Polar metabolites in surface-water suspended particles of the North Pacific Subtropical Gyre

Seawater from the surface was filtered onto 0.2 µm filters at stations along a transect across a pair of counter-rotating mesoscale eddies in the North Pacific Subtropical Gyre. The material retained is mostly the microbial plankton community, dominated in this region by small cyanobacteria and picoeukaryotes. Polar metabolites were extracted and quantified against authentic standards by hydrophilic interaction liquid chromatography with positive-mode mass spectrometry.

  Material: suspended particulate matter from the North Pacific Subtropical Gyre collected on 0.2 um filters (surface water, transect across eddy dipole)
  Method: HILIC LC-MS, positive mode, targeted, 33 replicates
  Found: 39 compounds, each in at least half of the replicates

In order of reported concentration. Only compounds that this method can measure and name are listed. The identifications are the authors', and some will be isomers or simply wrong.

| rank | compound |
| --- | --- |
| 1 | Trimethylamine N-oxide |
| 2 | Betaine |
| 3 | Glutamic acid |
| 4 | Leucine |
| 5 | Dimethylsulfoniopropionate |
| 6 | Glycine |
| 7 | Alanine |
| 8 | Glutamine |
| 9 | Aspartic acid |
| 10 | Serine |
| 11 | Dimethylsulfonioacetate |
| 12 | Lysine |
| 13 | Sarcosine |
| 14 | Arginine |
| 15 | 4-Aminopentanoic acid |
| 16 | Proline |
| 17 | Homarine |
| 18 | Asparagine |
| 19 | Tyrosine |
| 20 | Glycerophosphocholine |
| 21 | Methionine sulfoxide |
| 22 | Trigonelline |
| 23 | Adenosine |
| 24 | Creatine |
| 25 | Carnitine |
| 26 | Nicotinic acid |
| 27 | 2-O-alpha-D-Glucosylglycerol |
| 28 | Proline betaine |
| 29 | Histidine |
| 30 | Turicine |
| 31 | Methionine |
| 32 | Cytidine |
| 33 | Ectoine |
| 34 | Citrulline |
| 35 | Guanosine |
| 36 | Arsenobetaine |
| 37 | CAR 2:0 |
| 38 | Deoxyadenosine |
| 39 | 5-Hydroxyectoine |

Small organic osmolytes stand out, with trimethylamine N-oxide, glycine betaine and dimethylsulfoniopropionate (DMSP) near the top alongside free glutamate, leucine and glycine.